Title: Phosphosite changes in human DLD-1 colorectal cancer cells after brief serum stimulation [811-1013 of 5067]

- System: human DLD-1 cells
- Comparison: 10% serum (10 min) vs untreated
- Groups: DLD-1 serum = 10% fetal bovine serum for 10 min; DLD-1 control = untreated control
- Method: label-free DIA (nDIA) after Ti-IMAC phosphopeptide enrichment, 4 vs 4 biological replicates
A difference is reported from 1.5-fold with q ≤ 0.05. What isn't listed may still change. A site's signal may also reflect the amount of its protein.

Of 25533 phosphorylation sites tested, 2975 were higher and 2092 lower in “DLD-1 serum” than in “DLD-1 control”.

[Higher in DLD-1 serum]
gene	site	protein id	fold change	same direction in
PDLIM5	S134	Q96HC4	21x	4/4
BRCA1	S1328	P38398	21x	4/4
DOCK9	Y1237	Q9BZ29	20x	4/4
ARFIP1	T361	P53367	20x	4/4
MYO9A	S1240	B2RTY4	20x	4/4
ARHGAP24	S625	Q8N264	20x	4/4
GSE1	S572	Q14687	20x	4/4
MSH3	S8	P20585	20x	4/4
LENG9	S416	Q96B70	20x	4/4
POM121	T203	Q96HA1	20x	4/4
KDM1A	S80	O60341	20x	4/4
AGAP1	S605	Q9UPQ3	20x	4/4
DOCK5	S1756	Q9H7D0	20x	4/4
PICALM	S307	Q13492	20x	4/4
SIMC1	T69	Q8NDZ2	20x	4/4
INO80C	S48	Q6PI98	20x	4/4
MISP	S376	Q8IVT2	20x	4/4
PTPN21	S658	Q16825	20x	4/4
GTF2I	S722	P78347	20x	4/4
CNST	S436	Q6PJW8	20x	4/4
KLC3	S10	Q6P597	20x	4/4
KIT	S746	P10721	20x	4/4
NUP153	S516	P49790	19x	4/4
OPTN	S206	Q96CV9	19x	4/4
RGS10	S16	O43665	19x	4/4
YTHDC2	S1202	Q9H6S0	19x	4/4
PDCD4	S313	Q53EL6	19x	4/4
MDC1	T654	Q14676	19x	4/4
ZNF267	S105	Q14586	19x	4/4
ATP2B1	S1211	P20020	19x	4/4
XRCC1	S140	P18887	19x	4/4
ZNF106	T1467	Q9H2Y7	19x	4/4
TAF9	S149	Q16594	19x	4/4
MARK3	Y418	P27448	19x	4/4
SPHK2	S484	Q9NRA0	18x	4/4
LRRFIP1	S766	Q32MZ4	18x	4/4
TRAK2	S84	O60296	18x	4/4
SPAG5	S249	Q96R06	18x	4/4
LMO7	S1563	Q8WWI1	18x	4/4
SP5	S65	Q6BEB4	18x	4/4
ATG2B	S495	Q96BY7	18x	4/4
TRERF1	S715	Q96PN7	18x	4/4
C6orf132	S350	Q5T0Z8	18x	4/4
LRRC8D	T251	Q7L1W4	18x	4/4
HEATR3	T340	Q7Z4Q2	18x	4/4
ASH1L	S1226	Q9NR48	18x	4/4
HCFC1	T413	P51610	18x	4/4
ZNF608	S1098	Q9ULD9	18x	4/4
WASHC2A	S1328	Q641Q2	18x	4/4
SETD1A	T1106	O15047	18x	4/4
NHS	S1574	Q6T4R5	18x	4/4
CEP170	S1059	Q5SW79	18x	4/4
WDR33	S1219	Q9C0J8	18x	4/4
FASN	S974	P49327	18x	4/4
DDI2	S194	Q5TDH0	17x	4/4
MDC1	T331	Q14676	17x	4/4
ZMYM3	S1047	Q14202	17x	4/4
ADGRE5	S818	P48960	17x	4/4
AGFG1	S362	P52594	17x	4/4
RHBDF2	S328	Q6PJF5	17x	4/4
RHBDF2	S325	Q6PJF5	17x	4/4
SMARCAD1	S79	Q9H4L7	17x	4/4
NCOR2	S67	Q9Y618	17x	4/4
SNX2	T104	O60749	17x	4/4
POLQ	S952	O75417	17x	4/4
OGFR	S403	Q9NZT2	17x	4/4
ATP1A1	S179	P05023	17x	4/4
GRAMD2B	S44	Q96HH9	17x	4/4
AKAP12	S286	Q02952	17x	4/4
GRHL2	T164	Q6ISB3	17x	4/4
BRPF3	S900	Q9ULD4	17x	4/4
METTL3	S58	Q86U44	16x	4/4
BLOC1S3	S89	Q6QNY0	16x	4/4
WIZ	S1314	O95785	16x	4/4
SIPA1L2	S1244	Q9P2F8	16x	4/4
FRMD5	S396	Q7Z6J6	16x	4/4
PACS1	S320	Q6VY07	16x	4/4
PLEKHA5	S494	Q9HAU0	16x	4/4
PLCG1	Y1187	P19174	16x	4/4
AXIN2	Y431	Q9Y2T1	16x	4/4
PRDM10	T428	Q9NQV6	16x	4/4
TRPM6	S1365	Q9BX84	16x	4/4
HSF1	S326	Q00613	16x	4/4
RPS27A	T66	P62979	16x	4/4
PICALM	S311	Q13492	16x	4/4
ACIN1	S216	Q9UKV3	16x	4/4
PRR12	Y380	Q9ULL5	16x	4/4
PIGW	S424	Q7Z7B1	16x	4/4
FRYL	S479	O94915	16x	4/4
RPS6KA5	S381	O75582	16x	4/4
C19orf47	S395	Q8N9M1	16x	4/4
ZMYM4	S1181	Q5VZL5	16x	4/4
AMBRA1	T237	Q9C0C7	16x	4/4
ARHGAP21	S612	Q5T5U3	15x	4/4
DTNBP1	S11	Q96EV8	15x	4/4
TACC2	S124	O95359	15x	4/4
TANC2	S1827	Q9HCD6	15x	4/4
EPRS1	S954	P07814	15x	4/4
DGCR2	S381	P98153	15x	4/4
SHROOM2	S174	Q13796	15x	4/4
GBF1	S1375	Q92538	15x	4/4
STK17B	S10	O94768	15x	4/4

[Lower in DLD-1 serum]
gene name	site	accession	fold change	same direction in
NSD1	T2612	Q96L73	11x	4/4
NCOA7	S162	Q8NI08	11x	4/4
CXXC1	T150	Q9P0U4	11x	4/4
RALGPS2	Y53	Q86X27	11x	4/4
AFAP1	S264	Q8N556	10x	4/4
PDLIM5	S2	Q96HC4	10x	4/4
NAV3	T644	Q8IVL0	10x	4/4
SYNJ1	S1514	O43426	10x	4/4
VAC14	S509	Q08AM6	10x	4/4
ARHGEF40	S986	Q8TER5	10x	4/4
LUC7L2	S354	Q9Y383	10x	4/4
IRS1	S531	P35568	10x	4/4
AHSA1	S172	O95433	10x	4/4
TJP1	S53	Q07157	10x	4/4
DSG2	S1021	Q14126	10x	4/4
CAMKK2	S114	Q96RR4	10x	4/4
TRPM7	S1301	Q96QT4	10x	4/4
APC	S111	P25054	10x	4/4
FANCD2	S330	Q9BXW9	10x	4/4
PHRF1	S101	Q9P1Y6	9.9x	4/4
SLF2	S568	Q8IX21	9.9x	4/4
DDX3X	S612	O00571	9.9x	4/4
STK32C	S18	Q86UX6	9.9x	4/4
VTI1B	S138	Q9UEU0	9.8x	4/4
SYCE2	S181	Q6PIF2	9.8x	4/4
FNIP1	S174	Q8TF40	9.8x	4/4
DNAJC14	S28	Q6Y2X3	9.7x	4/4
NSF	S421	P46459	9.6x	4/4
ZNF217	T648	O75362	9.6x	4/4
PPA1	S54	Q15181	9.6x	4/4
LATS1	S289	O95835	9.6x	4/4
RB1CC1	S793	Q8TDY2	9.5x	4/4
UBA3	S377	Q8TBC4	9.5x	4/4
PPP1R37	S597	O75864	9.5x	4/4
DDX17	S572	Q92841	9.4x	4/4
ARAF	T253	P10398	9.4x	4/4
MAP2	T1616	P11137	9.4x	4/4
USP32	S1372	Q8NFA0	9.4x	4/4
LNX1	T493	Q8TBB1	9.4x	4/4
SEC16A	S561	O15027	9.4x	4/4
SYNJ1	S1084	O43426	9.3x	4/4
CAMK2D	S315	Q13557	9.3x	4/4
INTS4	S596	Q96HW7	9.2x	4/4
TRIM27	S512	P14373	9.2x	4/4
TTC31	S278	Q49AM3	9.2x	4/4
SRRM2	S2155	Q9UQ35	9.2x	4/4
DBP	S161	Q10586	9.1x	4/4
NELFA	T239	Q9H3P2	9.1x	4/4
HIRIP3	S500	Q9BW71	9.1x	4/4
HIPK1	T1027	Q86Z02	9.1x	4/4
LATS1	T261	O95835	9.1x	4/4
POLR2A	Y1930	P24928	9.1x	4/4
WNK2	S2067	Q9Y3S1	9.1x	4/4
OVOL1	S264	O14753	9.1x	4/4
RIN1	S337	Q13671	9x	4/4
ANKHD1	T1553	Q8IWZ3	9x	4/4
TRIP12	S1376	Q14669	9x	4/4
COG2	S470	Q14746	8.9x	4/4
NEK1	S436	Q96PY6	8.8x	4/4
FLNA	T1569	P21333	8.8x	4/4
DMWD	T459	Q09019	8.8x	4/4
PHLDB1	S555	Q86UU1	8.7x	4/4
TBC1D8	S1054	O95759	8.7x	4/4
ARHGEF17	S387	Q96PE2	8.7x	4/4
CCDC88A	S1717	Q3V6T2	8.6x	4/4
RBM14	Y261	Q96PK6	8.4x	4/4
PCBP1	S323	Q15365	8.4x	4/4
HIVEP3	S2009	Q5T1R4	8.4x	4/4
KIAA0232	S1080	Q92628	8.3x	4/4
ABLIM1	S216	O14639	8.3x	4/4
GAB1	S402	Q13480	8.3x	4/4
CCDC61	S376	Q9Y6R9	8.3x	4/4
C2CD3	S301	Q4AC94	8.3x	4/4
TK1	T8	P04183	8.2x	4/4
CDC26	S78	Q8NHZ8	8.2x	4/4
PRDX2	Y164	P32119	8.2x	4/4
JPT1	S70	Q9UK76	8.1x	4/4
RASGRF2	S734	O14827	8.1x	4/4
CDK12	S332	Q9NYV4	8.1x	4/4
IMMT	S388	Q16891	8x	4/4
GTSE1	S345	Q9NYZ3	8x	4/4
NCOR2	T156	Q9Y618	8x	4/4
HNRNPA1	S365	P09651	7.9x	4/4
DENND1B	S652	Q6P3S1	7.9x	4/4
NFKB1	S947	P19838	7.8x	4/4
CENPE	S2651	Q02224	7.8x	4/4
CEP95	S449	Q96GE4	7.8x	4/4
SUPT6H	S1360	Q7KZ85	7.7x	4/4
ARHGEF18	S1299	Q6ZSZ5	7.7x	4/4
PAG1	S239	Q9NWQ8	7.7x	4/4
SLC12A2	T212	P55011	7.7x	4/4
DENND1A	S523	Q8TEH3	7.7x	4/4
KDM2B	S824	Q8NHM5	7.6x	4/4
SNRNP200	S1794	O75643	7.6x	4/4
MTMR1	S39	Q13613	7.6x	4/4
CALM1	S82	P0DP23	7.6x	4/4
SHROOM3	S406	Q8TF72	7.6x	4/4
RESF1	S221	Q9HCM1	7.6x	4/4
CUX1	S1237	P39880	7.6x	4/4
BLTP3A	S988	Q6BDS2	7.5x	4/4
N4BP2	S832	Q86UW6	7.5x	4/4